# Nucleoside diphosphate kinase A (Nme1), Rattus norvegicus

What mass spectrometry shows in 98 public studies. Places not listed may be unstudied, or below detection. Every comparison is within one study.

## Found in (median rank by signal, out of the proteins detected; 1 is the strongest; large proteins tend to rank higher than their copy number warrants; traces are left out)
cerebellar white matter; no. 69 of 4900 (1 study)
cultured neuronal cells; no. 83 of 6300 (1 study)
intestinal fluid; no. 23 of 480 (1 study)
medial amygdala; no. 80 of 4500 (1 study)
cardiac fibroblasts; no. 63 of 2800 (1 study)
cerebral cortex; no. 83 of 3900 (1 study)
spinal cord; no. 110 of 6200 (3 studies, 110 to 220)
cerebellum molecular layer; no. 120 of 5100 (1 study)
neocortex; no. 150 of 3300 (1 study)
NR8383 cells; no. 170 of 3700 (2 studies, 40 to 300)
hippocampus; no. 250 of 4000 (11 studies, middle half 170 to 410)
spinal dorsal horn; no. 180 of 1700 (1 study)
primitive heart tube; no. 390 of 7100 (1 study)
heart primordium; no. 410 of 7200 (1 study)
trigeminal ganglion; no. 350 of 4800 (1 study)
INS-1 832/13 cells; no. 310 of 3200 (1 study)
PC12 cells; no. 350 of 3600 (3 studies, 250 to 530)
cortical neurons; no. 400 of 3300 (2 studies, 120 to 670)
RCS cells; no. 410 of 3400 (1 study)
cardiomyocytes; no. 470 of 3500 (4 studies, 63 to 840)
brain; no. 460 of 3200 (9 studies, middle half 420 to 670)
INS-1E cells; no. 660 of 6300 (2 studies, 320 to 1000)
astrocytes; no. 420 of 2200 (2 studies, 320 to 510)
lateral septum; no. 550 of 3800 (1 study)
saliva; no. 180 of 360 (1 study)
thymus; no. 600 of 3800 (1 study)
heart left ventricle; no. 570 of 3300 (4 studies, 91 to 1800)
R28 cells; no. 700 of 4200 (1 study)
INS-1 cells; no. 790 of 5000 (1 study)
bone marrow mesenchymal stromal cells; no. 1100 of 7300 (1 study)
neurointermediate lobe of pituitary; no. 1100 of 7400 (2 studies, 540 to 1600)
visual cortex; no. 560 of 1900 (1 study)
ovary; no. 650 of 2400 (1 study)
bronchoalveolar lavage fluid; no. 480 of 1100 (1 study)
nucleus accumbens; no. 1200 of 5900 (2 studies, 430 to 2000)
C6 cells; no. 450 of 770 (1 study)
spermatids; no. 1100 of 4200 (1 study)
spermatocytes; no. 1100 of 4300 (1 study)
liver; no. 1000 of 3300 (13 studies, middle half 860 to 1400)
left atrium; no. 1300 of 5600 (1 study)
Sertoli cells; no. 1200 of 4400 (1 study)
primary hepatocytes; no. 830 of 2200 (1 study)
right atrium; no. 1400 of 5700 (1 study)
testis; no. 1000 of 3000 (4 studies, 830 to 1400)
lung; no. 1400 of 5100 (3 studies, 1300 to 1800)
oligodendrocyte precursor cells; no. 1200 of 3400 (1 study)
submandibular gland; no. 1400 of 4700 (1 study)
glomerulus; no. 1800 of 6200 (1 study)
frontal cortex; no. 1700 of 5800 (2 studies, 1400 to 2100)
left ventricle; no. 1700 of 5400 (1 study)
kidney tubules; no. 1800 of 5900 (1 study)
heart; no. 1600 of 4600 (5 studies, 960 to 3600)
kidney; no. 1500 of 4000 (6 studies, 900 to 2000)
right ventricle; no. 1800 of 5300 (1 study)
spleen; no. 1400 of 2600 (1 study)
cochlea; no. 1200 of 2000 (1 study)
atrial cardiomyocytes; no. 1800 of 4400 (1 study)
colon; no. 1200 of 1800 (1 study)
medial prefrontal cortex; no. 2000 of 4500 (1 study)
skeletal muscle; no. 1800 of 3400 (1 study)

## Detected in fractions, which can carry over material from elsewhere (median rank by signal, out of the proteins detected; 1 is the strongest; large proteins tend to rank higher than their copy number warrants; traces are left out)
cultured neuronal cells, culture medium; no. 53 of 2900 (1 study)
INS-1E cells, cytoplasm; no. 170 of 6800 (1 study)
liver, microsomes; no. 240 of 5400 (1 study)
prefrontal cortex, cytosol; no. 110 of 1200 (2 studies)
hippocampus, synaptoneurosomes; no. 220 of 3800 (1 study)
INS-1E cells, nucleus; no. 340 of 9300 (1 study)
striatum, membranes; no. 190 of 2400 (1 study)
PC12 cells, culture medium; no. 220 of 1600 (2 studies, 41 to 400)
prefrontal cortex, non-synaptic mitochondria; no. 180 of 960 (1 study)
NR8383 cells, culture medium; no. 170 of 780 (1 study)
cultured neurons, membranes; no. 420 of 2300 (1 study)
INS-1E cells, membranes; no. 1500 of 9300 (1 study)

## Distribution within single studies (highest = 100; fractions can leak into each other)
brain 100, testis 25, lung 13, kidney 11, down to skeletal muscle 9
fractions of INS-1E cells: cytoplasm 100, nucleus 55, whole 39, membranes 5

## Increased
spontaneously hypertensive vs Wistar Kyoto rats, both 30 weeks old — frontal cortex of 30-week-old rats — 2.3x (n=4)
spontaneously hypertensive vs Wistar Kyoto rats, both 40 weeks old — frontal cortex of 40-week-old rats — 2.2x (n=4)
supravalvar aortic stenosis vs sham control, both sedentary — left ventricle myocardium of adult Wistar rats — 2.4x (n=10)
thapsigargin 200 nM (24 h) vs untreated — rat INS-1E insulinoma cells — 2.4x (n=2)
ZSF1 obese HFpEF vs WKY control — liver of rats — 1.8x (n=5)
ATG5 knockout vs wild type — rat PC12 cells (total cell lysate) — 2.1x (n=3)

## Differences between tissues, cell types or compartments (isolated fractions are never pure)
brain vs liver — Rattus norvegicus — 3.1x higher (n=3)
cytoplasm vs total lysate — Rattus norvegicus INS-1E cells — 1.8x higher (n=3)
membrane fraction vs total lysate — Rattus norvegicus INS-1E cells — 7.5x lower (n=3)
liver vs brain — Rattus norvegicus — 11x lower (n=8, technical repeats)
testis vs kidney — Rattus norvegicus — 1.6x higher (n=4)
testis vs liver — Rattus norvegicus — 1.8x higher (n=3)